**Proteins co-purifying with genomic DNA from untreated human cultured cells, isolated by CsCl ultracentrifugation (rows 1–448 of 1345)**

Formaldehyde covalently links proteins to DNA, and these DNA-protein cross-links block replication and transcription. Here genomic DNA from a human cultured cell line that was not exposed to formaldehyde was purified by cesium chloride ultracentrifugation, the in vivo complex of enzyme (ICE) method. Proteins still attached after the DNA pellet was recovered were then released with micrococcal nuclease and identified. This untreated sample is the baseline against which formaldehyde-induced cross-links are judged, and the study used U2OS, HEK293 and MCF7 cells without stating which one this is.

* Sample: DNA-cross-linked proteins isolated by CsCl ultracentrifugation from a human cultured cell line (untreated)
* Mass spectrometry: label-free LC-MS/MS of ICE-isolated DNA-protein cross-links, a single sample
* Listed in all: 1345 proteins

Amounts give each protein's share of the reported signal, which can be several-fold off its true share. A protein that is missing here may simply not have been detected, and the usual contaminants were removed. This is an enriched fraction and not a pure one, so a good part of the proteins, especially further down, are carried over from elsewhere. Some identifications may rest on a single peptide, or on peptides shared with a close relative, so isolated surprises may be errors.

rank	gene	description	amount (ppm)
1	H2BC12	Histone H2B type 1-K	220000
2	H4C1	Histone H4	100000
3	H3C1	Histone H3.1	73000
4	H1-2	Histone H1.2	70000
5	H2AC21	Histone H2A type 2-B	51000
6	H2AC7	Histone H2A type 1-D	51000
7	ACTB	Actin, cytoplasmic 1	37000
8	HNRNPA2B1	Heterogeneous nuclear ribonucleoproteins A2/B1	19000
9	H1-0	Histone H1.0	18000
10	H1-4	Histone H1.4	18000
11	LMNA	Prelamin-A/C	14000
12	RBMX	RNA-binding motif protein, X chromosome	12000
13	VIM	Vimentin	12000
14	HNRNPM	Heterogeneous nuclear ribonucleoprotein M	7800
15	HNRNPC	Heterogeneous nuclear ribonucleoproteins C1/C2	7500
16	H2AZ1	Histone H2A.Z	6900
17	RPS27A	Ubiquitin-ribosomal protein eS31 fusion protein	6800
18	MYH9	Myosin-9	6000
19	HNRNPA1	Heterogeneous nuclear ribonucleoprotein A1	5400
20	MATR3	Matrin-3	4800
21	HNRNPU	Heterogeneous nuclear ribonucleoprotein U	3800
22	H2BC20P	Putative histone H2B type 2-C	3600
23	RALY	RNA-binding protein Raly	3300
24	RSL1D1	Ribosomal L1 domain-containing protein 1	3200
25	DDX21	Nucleolar RNA helicase 2	3100
26	HNRNPH3	Heterogeneous nuclear ribonucleoprotein H3	2900
27	SPTAN1	Spectrin alpha chain, non-erythrocytic 1	2800
28	MACROH2A1	Core histone macro-H2A.1	2700
29	HNRNPH1	Heterogeneous nuclear ribonucleoprotein H	2600
30	SPTBN1	Spectrin beta chain, non-erythrocytic 1	2600
31	HNRNPL	Heterogeneous nuclear ribonucleoprotein L	2500
32	HNRNPA3	Heterogeneous nuclear ribonucleoprotein A3	2400
33	H1-1	Histone H1.1	2300
34	FLNA	Filamin-A	2200
35	HNRNPK	Heterogeneous nuclear ribonucleoprotein K	2100
36	HNRNPDL	Heterogeneous nuclear ribonucleoprotein D-like	2000
37	CHAMP1	Chromosome alignment-maintaining phosphoprotein 1	2000
38	DBN1	Drebrin	1700
39	LMNB1	Lamin-B1	1700
40	AHNAK	Neuroblast differentiation-associated protein AHNAK	1700
41	NOP2	28S rRNA (cytosine(4447)-C(5))-methyltransferase	1600
42	SF3B2	Splicing factor 3B subunit 2	1600
43	SRSF7	Serine/arginine-rich splicing factor 7	1500
44	HSPA8	Heat shock cognate 71 kDa protein	1500
45	ILF3	Interleukin enhancer-binding factor 3	1500
46	SRSF9	Serine/arginine-rich splicing factor 9	1400
47	GAPDH	Glyceraldehyde-3-phosphate dehydrogenase	1400
48	SRSF1	Serine/arginine-rich splicing factor 1	1300
49	SMC1A	Structural maintenance of chromosomes protein 1A	1300
50	DHX9	ATP-dependent RNA helicase A	1200
51	PLEC	Plectin	1200
52	NOP56	Nucleolar protein 56	1200
53	H3-7	Histone H3-7	1200
54	PNN	Pinin	1100
55	CALM3	Calmodulin-3	1100
56	RBM14	RNA-binding protein 14	1100
57	EIF4A3	Eukaryotic initiation factor 4A-III	1100
58	TPR	Nucleoprotein TPR	1100
59	DDX39B	Spliceosome RNA helicase DDX39B	1100
60	SRSF3	Serine/arginine-rich splicing factor 3	1100
61	SF3A1	Splicing factor 3A subunit 1	1000
62	SF3B1	Splicing factor 3B subunit 1	1000
63	FBL	rRNA 2'-O-methyltransferase fibrillarin	1000
64	SMC3	Structural maintenance of chromosomes protein 3	1000
65	MKI67	Proliferation marker protein Ki-67	1000
66	HNRNPR	Heterogeneous nuclear ribonucleoprotein R	990
67	ACTC1	Actin, alpha cardiac muscle 1	970
68	NPM1	Nucleophosmin	910
69	ACTG1	Actin, cytoplasmic 2	900
70	SMARCA5	SWI/SNF-related matrix-associated actin-dependent regulator of chromatin subfamily A member 5	900
71	MYL6	Myosin light polypeptide 6	870
72	LMNB2	Lamin-B2	870
73	SAFB2	Scaffold attachment factor B2	850
74	HNRNPF	Heterogeneous nuclear ribonucleoprotein F	840
75	KRT8	Keratin, type II cytoskeletal 8	820
76	CHD4	Chromodomain-helicase-DNA-binding protein 4	810
77	SAP18	Histone deacetylase complex subunit SAP18	800
78	RTP4	Receptor-transporting protein 4	800
79	SNRNP200	U5 small nuclear ribonucleoprotein 200 kDa helicase	790
80	ELAVL1	ELAV-like protein 1	790
81	LIMA1	LIM domain and actin-binding protein 1	780
82	TRA2B	Transformer-2 protein homolog beta	760
83	HNRNPUL2	Heterogeneous nuclear ribonucleoprotein U-like protein 2	760
84	ZNF326	DBIRD complex subunit ZNF326	730
85	SNRPD2	Small nuclear ribonucleoprotein Sm D2	720
86	EBNA1BP2	Probable rRNA-processing protein EBP2	720
87	RPL23A	Large ribosomal subunit protein uL23	720
88	TRA2A	Transformer-2 protein homolog alpha	710
89	DDX27	Probable ATP-dependent RNA helicase DDX27	710
90	SAFB	Scaffold attachment factor B1	700
91	NOP58	Nucleolar protein 58	700
92	H1-10	Histone H1.10	670
93	ADAR	Double-stranded RNA-specific adenosine deaminase	670
94	HP1BP3	Heterochromatin protein 1-binding protein 3	660
95	SFPQ	Splicing factor, proline- and glutamine-rich	660
96	EFTUD2	116 kDa U5 small nuclear ribonucleoprotein component	660
97	SF3B3	Splicing factor 3B subunit 3	650
98	ACOT2	Acyl-coenzyme A thioesterase 2, mitochondrial	640
99	TOP2A	DNA topoisomerase 2-alpha	620
100	SNRPA1	U2 small nuclear ribonucleoprotein A'	610
101	H3C15	Histone H3.2	570
102	SNW1	SNW domain-containing protein 1	560
103	PRPF8	Pre-mRNA-processing-splicing factor 8	550
104	YBX1	Y-box-binding protein 1	550
105	PCNA	Proliferating cell nuclear antigen	540
106	LGALS1	Galectin-1	540
107	MYL12B	Myosin regulatory light chain 12B	530
108	ANXA2	Annexin A2	530
109	BANF1	Barrier-to-autointegration factor	520
110	PTBP1	Polypyrimidine tract-binding protein 1	520
111	SSBP1	Single-stranded DNA-binding protein, mitochondrial	510
112	DDX5	Probable ATP-dependent RNA helicase DDX5	510
113	RPL31	Large ribosomal subunit protein eL31	510
114	SNRNP70	U1 small nuclear ribonucleoprotein 70 kDa	500
115	NCL	Nucleolin	500
116	SRSF6	Serine/arginine-rich splicing factor 6	490
117	EEF1A1	Elongation factor 1-alpha 1	470
118	CBX3	Chromobox protein homolog 3	470
119	UTP14A	U3 small nucleolar RNA-associated protein 14 homolog A	460
120	ATAD2	ATPase family AAA domain-containing protein 2	460
121	RPL12	Large ribosomal subunit protein uL11	460
122	SLTM	SAFB-like transcription modulator	450
123	SNU13	NHP2-like protein 1	450
124	PDCD11	Protein RRP5 homolog	450
125	CEP290	Centrosomal protein of 290 kDa	440
126	MRTO4	mRNA turnover protein 4 homolog	440
127	PRDX1	Peroxiredoxin-1	440
128	NONO	Non-POU domain-containing octamer-binding protein	440
129	BMS1	Ribosome biogenesis protein BMS1 homolog	430
130	H3-3A	Histone H3.3	420
131	RRS1	Ribosome biogenesis regulatory protein homolog	420
132	ACIN1	Apoptotic chromatin condensation inducer in the nucleus	410
133	POLR2A	DNA-directed RNA polymerase II subunit RPB1	400
134	ERH	Enhancer of rudimentary homolog	390
135	PHIP	PH-interacting protein	390
136	DDX50	ATP-dependent RNA helicase DDX50	390
137	RPL6	Large ribosomal subunit protein eL6	390
138	DHX15	ATP-dependent RNA helicase DHX15	390
139	SON	Protein SON	380
140	NIFK	MKI67 FHA domain-interacting nucleolar phosphoprotein	380
141	HNRNPAB	Heterogeneous nuclear ribonucleoprotein A/B	370
142	SF3A3	Splicing factor 3A subunit 3	370
143	ALYREF	THO complex subunit 4	370
144	RBM34	RNA-binding protein 34	370
145	HMGA1	High mobility group protein HMG-I/HMG-Y	370
146	HNRNPD	Heterogeneous nuclear ribonucleoprotein D0	360
147	RPS4X	Small ribosomal subunit protein eS4, X isoform	360
148	MISP	Mitotic interactor and substrate of PLK1	360
149	BAZ1B	Tyrosine-protein kinase BAZ1B	360
150	MACROH2A2	Core histone macro-H2A.2	350
151	NUP98	Nuclear pore complex protein Nup98-Nup96	350
152	RCC1	Regulator of chromosome condensation	340
153	SARNP	SAP domain-containing ribonucleoprotein	340
154	DDX18	ATP-dependent RNA helicase DDX18	330
155	ACTN1	Alpha-actinin-1	330
156	DSC2	Desmocollin-2	330
157	RSF1	Remodeling and spacing factor 1	320
158	ADNP	Activity-dependent neuroprotector homeobox protein	320
159	NUMA1	Nuclear mitotic apparatus protein 1	320
160	NOLC1	Nucleolar and coiled-body phosphoprotein 1	320
161	RAN	GTP-binding nuclear protein Ran	310
162	RPL5	Large ribosomal subunit protein uL18	310
163	RPL11	Large ribosomal subunit protein uL5	310
164	SRRM2	Serine/arginine repetitive matrix protein 2	310
165	DNTTIP2	Deoxynucleotidyltransferase terminal-interacting protein 2	300
166	RPL10A	Large ribosomal subunit protein uL1	290
167	TMPO	Lamina-associated polypeptide 2, isoform alpha	290
168	MTA2	Metastasis-associated protein MTA2	280
169	SRSF10	Serine/arginine-rich splicing factor 10	280
170	KHDRBS1	KH domain-containing, RNA-binding, signal transduction-associated protein 1	280
171	RPS3A	Small ribosomal subunit protein eS1	270
172	PABPN1	Polyadenylate-binding protein 2	270
173	HNRNPA0	Heterogeneous nuclear ribonucleoprotein A0	270
174	NOL6	Nucleolar protein 6	270
175	RBM28	RNA-binding protein 28	270
176	NEXN	Nexilin	270
177	RBBP4	Histone-binding protein RBBP4	260
178	KRT18	Keratin, type I cytoskeletal 18	260
179	NOL10	Nucleolar protein 10	260
180	RAE1	mRNA export factor RAE1	260
181	RPL4	Large ribosomal subunit protein uL4	260
182	POLR2B	DNA-directed RNA polymerase II subunit RPB2	260
183	SNRPD1	Small nuclear ribonucleoprotein Sm D1	260
184	BRIX1	Ribosome biogenesis protein BRX1 homolog	250
185	ILF2	Interleukin enhancer-binding factor 2	250
186	CBX5	Chromobox protein homolog 5	250
187	DDX56	Probable ATP-dependent RNA helicase DDX56	250
188	PCBP1	Poly(rC)-binding protein 1	240
189	PRPF19	Pre-mRNA-processing factor 19	240
190	IK	Protein Red	240
191	SNRPB2	U2 small nuclear ribonucleoprotein B''	240
192	RNPS1	RNA-binding protein with serine-rich domain 1	240
193	THRAP3	Thyroid hormone receptor-associated protein 3	240
194	RPS14	Small ribosomal subunit protein uS11	240
195	CENPB	Major centromere autoantigen B	240
196	CCDC86	Coiled-coil domain-containing protein 86	230
197	SNRPA	U1 small nuclear ribonucleoprotein A	230
198	RRP9	U3 small nucleolar RNA-interacting protein 2	230
199	EMG1	Ribosomal RNA small subunit methyltransferase NEP1	230
200	RPS13	Small ribosomal subunit protein uS15	220
201	TARDBP	TAR DNA-binding protein 43	220
202	RBM8A	RNA-binding protein 8A	220
203	RPL7A	Large ribosomal subunit protein eL8	220
204	DDX10	Probable ATP-dependent RNA helicase DDX10	220
205	SLC3A2	Amino acid transporter heavy chain SLC3A2	220
206	RANBP2	E3 SUMO-protein ligase RanBP2	210
207	RPL34	Large ribosomal subunit protein eL34	210
208	DHRS2	Dehydrogenase/reductase SDR family member 2, mitochondrial	210
209	RAD21	Double-strand-break repair protein rad21 homolog	200
210	DDX54	ATP-dependent RNA helicase DDX54	200
211	TBL3	Transducin beta-like protein 3	200
212	KRR1	KRR1 small subunit processome component homolog	200
213	RPL18	Large ribosomal subunit protein eL18	200
214	CENPC	Centromere protein C	200
215	PPIB	Peptidyl-prolyl cis-trans isomerase B	200
216	NES	Nestin	200
217	WDR43	WD repeat-containing protein 43	200
218	DKC1	H/ACA ribonucleoprotein complex subunit DKC1	190
219	MYH10	Myosin-10	190
220	HNRNPA1L3	Heterogeneous nuclear ribonucleoprotein A1-like 3	190
221	RPLP2	Large ribosomal subunit protein P2	190
222	MVP	Major vault protein	190
223	CTDSPL2	CTD small phosphatase-like protein 2	190
224	XRCC5	X-ray repair cross-complementing protein 5	190
225	STAG1	Cohesin subunit SA-1	180
226	RBM3	RNA-binding protein 3	180
227	CHTOP	Chromatin target of PRMT1 protein	180
228	SURF6	Surfeit locus protein 6	180
229	FBXW2	F-box/WD repeat-containing protein 2	180
230	UTP18	U3 small nucleolar RNA-associated protein 18 homolog	170
231	RPL3	Large ribosomal subunit protein uL3	170
232	FAM171B	Protein FAM171B	170
233	NGDN	Neuroguidin	170
234	NUP214	Nuclear pore complex protein Nup214	170
235	MFAP1	Microfibrillar-associated protein 1	170
236	RPS5	Small ribosomal subunit protein uS7	170
237	RPL14	Large ribosomal subunit protein eL14	170
238	MPHOSPH10	U3 small nucleolar ribonucleoprotein protein MPP10	170
239	SNRPD3	Small nuclear ribonucleoprotein Sm D3	170
240	XRCC6	X-ray repair cross-complementing protein 6	170
241	NCOA5	Nuclear receptor coactivator 5	160
242	RPL26	Large ribosomal subunit protein uL24	160
243	WDR46	WD repeat-containing protein 46	160
244	FLNB	Filamin-B	160
245	YLPM1	YLP motif-containing protein 1	160
246	WDR36	WD repeat-containing protein 36	160
247	ESF1	ESF1 homolog	160
248	POLR2C	DNA-directed RNA polymerase II subunit RPB3	160
249	HSPA1B	Heat shock 70 kDa protein 1B	150
250	MAGOH	Protein mago nashi homolog	150
251	ABLIM1	Actin-binding LIM protein 1	150
252	RRP15	RRP15-like protein	150
253	FLNC	Filamin-C	150
254	CDC5L	Cell division cycle 5-like protein	150
255	SF3B4	Splicing factor 3B subunit 4	150
256	NUP62	Nuclear pore glycoprotein p62	150
257	SUPT16H	FACT complex subunit SPT16	150
258	RPL7	Large ribosomal subunit protein uL30	150
259	RPL29	Large ribosomal subunit protein eL29	150
260	SNRPE	Small nuclear ribonucleoprotein E	150
261	FUBP1	Far upstream element-binding protein 1	150
262	CEBPZ	CCAAT/enhancer-binding protein zeta	150
263	ZFR	Zinc finger RNA-binding protein	150
264	CDCA8	Borealin	150
265	RBMXL1	RNA binding motif protein, X-linked-like-1	150
266	BYSL	Bystin	150
267	SF3B6	Splicing factor 3B subunit 6	150
268	CTNNA1	Catenin alpha-1	150
269	ATP1A1	Sodium/potassium-transporting ATPase subunit alpha-1	150
270	SNRPB	Small nuclear ribonucleoprotein-associated proteins B and B'	140
271	NSA2	Ribosome biogenesis protein NSA2 homolog	140
272	CAPZB	F-actin-capping protein subunit beta	140
273	HCFC1	Host cell factor 1	140
274	HDAC2	Histone deacetylase 2	140
275	MYO1C	Unconventional myosin-Ic	140
276	RPS6	Small ribosomal subunit protein eS6	140
277	KPNB1	Importin subunit beta-1	140
278	MYBBP1A	Myb-binding protein 1A	140
279	NUP205	Nuclear pore complex protein Nup205	140
280	DDX47	Probable ATP-dependent RNA helicase DDX47	140
281	SMARCA4	SWI/SNF-related matrix-associated actin-dependent regulator of chromatin subfamily A member 4	140
282	ITGB1	Integrin beta-1	130
283	NOP53	Ribosome biogenesis protein NOP53	130
284	EZR	Ezrin	130
285	RPL23	Large ribosomal subunit protein uL14	130
286	SUGP2	SURP and G-patch domain-containing protein 2	130
287	VCP	Transitional endoplasmic reticulum ATPase	130
288	DCAF13	DDB1- and CUL4-associated factor 13	130
289	SF3A2	Splicing factor 3A subunit 2	130
290	NOP16	Nucleolar protein 16	130
291	RPL19	Large ribosomal subunit protein eL19	130
292	SMARCC1	SWI/SNF complex subunit SMARCC1	130
293	TRIM28	Transcription intermediary factor 1-beta	130
294	TFAM	Transcription factor A, mitochondrial	130
295	INCENP	Inner centromere protein	130
296	ZC3H11A	Zinc finger CCCH domain-containing protein 11A	130
297	PPAN	Suppressor of SWI4 1 homolog	130
298	GATAD2B	Transcriptional repressor p66-beta	130
299	POLR2E	DNA-directed RNA polymerases I, II, and III subunit RPABC1	130
300	PUM3	Pumilio homolog 3	120
301	RPL22	Large ribosomal subunit protein eL22	120
302	PHF5A	PHD finger-like domain-containing protein 5A	120
303	SSRP1	FACT complex subunit SSRP1	120
304	RBM12B	RNA-binding protein 12B	120
305	PCBP2	Poly(rC)-binding protein 2	120
306	TAF15	TATA-binding protein-associated factor 2N	120
307	IMP4	U3 small nucleolar ribonucleoprotein protein IMP4	120
308	GTPBP4	GTP-binding protein 4	120
309	GATAD2A	Transcriptional repressor p66-alpha	120
310	BCLAF1	Bcl-2-associated transcription factor 1	120
311	RPS8	Small ribosomal subunit protein eS8	120
312	CCDC13	Coiled-coil domain-containing protein 13	120
313	KHSRP	Far upstream element-binding protein 2	110
314	NUP153	Nuclear pore complex protein Nup153	110
315	NUP88	Nuclear pore complex protein Nup88	110
316	LMO7	LIM domain only protein 7	110
317	NAT10	RNA cytidine acetyltransferase	110
318	FTSJ3	pre-rRNA 2'-O-ribose RNA methyltransferase FTSJ3	110
319	WDR3	WD repeat-containing protein 3	110
320	DDX17	Probable ATP-dependent RNA helicase DDX17	110
321	RPF2	Ribosome production factor 2 homolog	110
322	SYNCRIP	Heterogeneous nuclear ribonucleoprotein Q	110
323	RBM19	Probable RNA-binding protein 19	110
324	EPB41L2	Band 4.1-like protein 2	110
325	BOP1	Ribosome biogenesis protein BOP1	110
326	AATF	Protein AATF	110
327	DNAJC9	DnaJ homolog subfamily C member 9	110
328	PABPC1	Polyadenylate-binding protein 1	110
329	NCBP3	Nuclear cap-binding protein subunit 3	110
330	MAP3K5	Mitogen-activated protein kinase kinase kinase 5	100
331	SCAF1	Splicing factor, arginine/serine-rich 19	100
332	YBX3	Y-box-binding protein 3	100
333	PWP2	Periodic tryptophan protein 2 homolog	100
334	LINGO4	Leucine-rich repeat and immunoglobulin-like domain-containing nogo receptor-interacting protein 4	100
335	NOP14	Nucleolar protein 14	100
336	RRP1B	Ribosomal RNA processing protein 1 homolog B	100
337	NIP7	60S ribosome subunit biogenesis protein NIP7 homolog	100
338	ADD1	Alpha-adducin	99
339	UTP3	Something about silencing protein 10	99
340	RPL17	Large ribosomal subunit protein uL22	99
341	CBX1	Chromobox protein homolog 1	98
342	RPLP0	Large ribosomal subunit protein uL10	98
343	WBP11	WW domain-binding protein 11	97
344	REXO4	RNA exonuclease 4	97
345	RPL8	Large ribosomal subunit protein uL2	97
346	ACTL6A	Actin-like protein 6A	97
347	PPIL1	Peptidyl-prolyl cis-trans isomerase-like 1	96
348	EIF6	Eukaryotic translation initiation factor 6	96
349	GNL3	Guanine nucleotide-binding protein-like 3	95
350	ZC3H14	Zinc finger CCCH domain-containing protein 14	94
351	CFL1	Cofilin-1	94
352	TJP1	Tight junction protein 1	94
353	RBM22	Pre-mRNA-splicing factor RBM22	94
354	RPL36AL	Ribosomal protein eL42-like	94
355	SNRNP40	U5 small nuclear ribonucleoprotein 40 kDa protein	94
356	RPL10	Large ribosomal subunit protein uL16	93
357	TENM4	Teneurin-4	92
358	RPL27A	Large ribosomal subunit protein uL15	91
359	PES1	Pescadillo homolog	90
360	KPNA2	Importin subunit alpha-1	90
361	NOC2L	Nucleolar complex protein 2 homolog	89
362	SUMO1	Small ubiquitin-related modifier 1	88
363	MAGOHB	Protein mago nashi homolog 2	88
364	SMARCD2	SWI/SNF-related matrix-associated actin-dependent regulator of chromatin subfamily D member 2	88
365	RPS11	Small ribosomal subunit protein uS17	88
366	TPM4	Tropomyosin alpha-4 chain	87
367	RPL35A	Large ribosomal subunit protein eL33	87
368	PARP1	Poly [ADP-ribose] polymerase 1	87
369	TMOD3	Tropomodulin-3	85
370	PAK1IP1	p21-activated protein kinase-interacting protein 1	84
371	NUP35	Nucleoporin NUP35	84
372	CHERP	Calcium homeostasis endoplasmic reticulum protein	83
373	RPL13	Large ribosomal subunit protein eL13	83
374	SMARCC2	SWI/SNF complex subunit SMARCC2	83
375	RUVBL2	RuvB-like 2	83
376	RPLP1	Large ribosomal subunit protein P1	83
377	SMARCA1	SWI/SNF-related matrix-associated actin-dependent regulator of chromatin subfamily A member 1	82
378	MTREX	Exosome RNA helicase MTR4	82
379	PELP1	Proline-, glutamic acid- and leucine-rich protein 1	81
380	ZNF22	Zinc finger protein 22	81
381	CTCF	Transcriptional repressor CTCF	81
382	ZNF280C	Zinc finger protein 280C	81
383	U2AF1	Splicing factor U2AF 35 kDa subunit	80
384	ALCAM	CD166 antigen	80
385	EFHD2	EF-hand domain-containing protein D2	79
386	RPL27	Large ribosomal subunit protein eL27	79
387	RPS28	Small ribosomal subunit protein eS28	78
388	DDB1	DNA damage-binding protein 1	78
389	ALDOA	Fructose-bisphosphate aldolase A	77
390	HSP90AB1	Heat shock protein HSP 90-beta	77
391	FSAF1	40S small subunit processome assembly factor 1	77
392	KIF22	Kinesin-like protein KIF22	77
393	U2SURP	U2 snRNP-associated SURP motif-containing protein	76
394	PPP1CC	Serine/threonine-protein phosphatase PP1-gamma catalytic subunit	76
395	RPL35	Large ribosomal subunit protein uL29	76
396	CEP43	Centrosomal protein 43	76
397	HNRNPH2	Heterogeneous nuclear ribonucleoprotein H2	76
398	CALD1	Caldesmon	75
399	HSPA5	Endoplasmic reticulum chaperone BiP	75
400	NUP58	Nucleoporin p58/p45	74
401	CENPF	Centromere protein F	74
402	LLPH	Protein LLP homolog	74
403	DNMT1	DNA (cytosine-5)-methyltransferase 1	74
404	RUVBL1	RuvB-like 1	74
405	NOC3L	Nucleolar complex protein 3 homolog	74
406	CSTF2	Cleavage stimulation factor subunit 2	74
407	SRFBP1	Serum response factor-binding protein 1	73
408	YTHDC1	YTH domain-containing protein 1	72
409	SYNPO	Synaptopodin	71
410	NUP155	Nuclear pore complex protein Nup155	71
411	SNRPG	Small nuclear ribonucleoprotein G	70
412	PRPF40A	Pre-mRNA-processing factor 40 homolog A	70
413	RBM4	RNA-binding protein 4	70
414	DDX39A	ATP-dependent RNA helicase DDX39A	70
415	RANGAP1	Ran GTPase-activating protein 1	69
416	ACTN4	Alpha-actinin-4	67
417	RCL1	RNA 3'-terminal phosphate cyclase-like protein	66
418	NUP54	Nucleoporin p54	66
419	CDK2AP1	Cyclin-dependent kinase 2-associated protein 1	66
420	BAG2	BAG family molecular chaperone regulator 2	66
421	RRP12	RRP12-like protein	65
422	FUS	RNA-binding protein FUS	65
423	POGZ	Pogo transposable element with ZNF domain	65
424	SART1	U4/U6.U5 tri-snRNP-associated protein 1	65
425	SMC5	Structural maintenance of chromosomes protein 5	65
426	BAZ1A	Bromodomain adjacent to zinc finger domain protein 1A	64
427	RBM25	RNA-binding protein 25	64
428	ACTR3	Actin-related protein 3	64
429	TPX2	Targeting protein for Xklp2	63
430	POLR2D	DNA-directed RNA polymerase II subunit RPB4	63
431	TUBA1C	Tubulin alpha-1C chain	63
432	ZC3H18	Zinc finger CCCH domain-containing protein 18	62
433	MYEF2	Myelin expression factor 2	62
434	PRPF38A	Pre-mRNA-splicing factor 38A	62
435	DDX24	ATP-dependent RNA helicase DDX24	62
436	MDH2	Malate dehydrogenase, mitochondrial	62
437	NOL7	U3 small nucleolar RNA-associated protein NOL7	62
438	PTPRD	Receptor-type tyrosine-protein phosphatase delta	61
439	EXOSC3	Exosome complex component RRP40	61
440	DYNLL1	Dynein light chain 1, cytoplasmic	61
441	PRPF3	U4/U6 small nuclear ribonucleoprotein Prp3	61
442	U2AF2	Splicing factor U2AF 65 kDa subunit	60
443	RPL30	Large ribosomal subunit protein eL30	60
444	BUD31	Protein BUD31 homolog	60
445	COL1A1	Collagen alpha-1(I) chain	59
446	COQ6	Ubiquinone biosynthesis monooxygenase COQ6, mitochondrial	59
447	SF3B5	Splicing factor 3B subunit 5	59
448	GRSF1	G-rich sequence factor 1	59

Core histones and linker histone H1 variants dominate, as expected for material that stays bound to DNA; heterogeneous nuclear ribonucleoproteins, splicing factors and nuclear lamins are also present. Values are each protein's share of the sample's total signal intensity, not absolute amounts. Without a cross-linker, these proteins mostly reflect tightly bound chromatin proteins and carryover rather than covalent adducts. Cytoskeletal proteins such as actin, vimentin, myosin-9 and spectrins are likely co-purifying contaminants of the DNA pellet.